== Dmel\CG3788 Uridine phosphorylase, Drosophila melanogaster ==

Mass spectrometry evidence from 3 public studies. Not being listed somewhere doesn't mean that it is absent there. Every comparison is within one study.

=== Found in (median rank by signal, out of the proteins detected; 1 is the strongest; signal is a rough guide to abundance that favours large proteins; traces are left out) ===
- testis  no. 700 of 5700 (1 study)
- whole body  no. 1500 of 4300 (2 studies, 590 to 2300)

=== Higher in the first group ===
- Lactobacillus recolonization vs germ-free, in whole Drosophila melanogaster flies: 19× (n=3)